# PF3D7_0306000 (Uncharacterized protein), Plasmodium falciparum [Q9NLB3]

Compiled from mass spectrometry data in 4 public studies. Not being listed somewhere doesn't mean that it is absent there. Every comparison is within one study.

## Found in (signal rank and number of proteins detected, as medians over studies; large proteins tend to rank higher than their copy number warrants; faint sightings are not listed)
- stage V gametocytes	no. 400 of 2300 (1 study)
- gametocytes	no. 1200 of 4700 (1 study)
- cultured cells (Plasmodium falciparum with Homo sapiens)	no. 890 of 2500 (1 study)
- cultured cells	no. 1500 of 4100 (1 study)

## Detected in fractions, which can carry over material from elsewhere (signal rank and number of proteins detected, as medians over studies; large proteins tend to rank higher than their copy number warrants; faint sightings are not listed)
- gametocytes, 35-45% sucrose fraction	no. 100 of 1700 (1 study)
- gametocytes, 45-60% sucrose fraction	no. 140 of 1700 (1 study)
- gametocytes, 25-35% sucrose fraction	no. 340 of 1600 (1 study)